Title: Sus scrofa NDUFA4, Cytochrome c oxidase subunit NDUFA4 [I3LJI1]

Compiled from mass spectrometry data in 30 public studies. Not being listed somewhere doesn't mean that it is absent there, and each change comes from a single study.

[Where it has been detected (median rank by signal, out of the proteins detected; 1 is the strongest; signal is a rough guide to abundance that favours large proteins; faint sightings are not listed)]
  heart; no. 51 of 2400 (1 study)
  left ventricle; no. 140 of 5000 (1 study)
  right ventricle; no. 160 of 5000 (1 study)
  heart left ventricle; no. 110 of 2400 (2 studies, 74 to 140)
  right atrium; no. 160 of 5200 (1 study)
  left atrium; no. 200 of 5200 (1 study)
  caudate nucleus; no. 270 of 5100 (1 study)
  longissimus dorsi muscle; no. 290 of 5100 (1 study)
  cerebral cortex; no. 350 of 4600 (1 study)
  heart; no. 200 of 1400 (1 study)
  skeletal muscle; no. 240 of 1900 (2 studies, 140 to 340)
  pancreatic ductal organoids; no. 510 of 8300 (1 study)
  glomerulus; no. 280 of 1400 (1 study)
  liver; no. 510 of 3700 (2 studies, 460 to 560)
  pancreas; no. 800 of 6500 (2 studies, 520 to 1100)
  lung; no. 590 of 2800 (2 studies, 340 to 840)
  breast; no. 550 of 2200 (1 study)
  vocal fold; no. 480 of 1600 (1 study)
  lung; no. 900 of 4200 (2 studies, 490 to 1300)
  peripheral blood mononuclear cells; no. 820 of 2800 (1 study)
  granulosa cells; no. 950 of 3700 (2 studies, 820 to 1100)
  kidney; no. 1100 of 3300 (1 study)
  anterior pituitary cells; no. 1700 of 6400 (1 study)
  lung upper lobe; no. 1200 of 2900 (1 study)
  airway leukocytes; no. 1100 of 2400 (1 study)
  lung lower lobe; no. 1300 of 3200 (1 study)
  artery; no. 1100 of 2100 (1 study)

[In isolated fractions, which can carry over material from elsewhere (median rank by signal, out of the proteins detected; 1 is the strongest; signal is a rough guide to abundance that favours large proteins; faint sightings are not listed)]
  gastric parietal cells, stimulation-associated vesicles; no. 170 of 2400 (1 study)
  gastric parietal cells, tubulovesicles; no. 180 of 2400 (1 study)
  stomach, decellularized extracellular matrix; no. 100 of 660 (1 study)
  stomach, extracellular matrix; no. 140 of 560 (1 study)
  small intestine, decellularized extracellular matrix; no. 180 of 730 (1 study)
  liver, microsomes; no. 470 of 1800 (1 study)

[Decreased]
  exudate from pork longissimus lumborum muscle, peptides below 10 kDa | storage at -2 C for 25 days vs fresh | quantified only in fresh (n=3)
  exudate from pork longissimus lumborum muscle, peptides below 10 kDa | storage at 4 C for 15 days vs fresh | quantified only in fresh (n=3)
  exudate from pork longissimus lumborum muscle, peptides below 10 kDa | storage at 10 C for 72 hours vs fresh | 8.3× (n=3)
  exudate from pork longissimus lumborum muscle, peptides below 10 kDa | storage at 25 C for 15 hours vs fresh | quantified only in fresh (n=3)
  skeletal muscle (tibialis cranialis) of 3.5-month-old pigs | Duchenne muscular dystrophy model (DMD exon 52 deletion) vs wild type | 2.1× (n=3)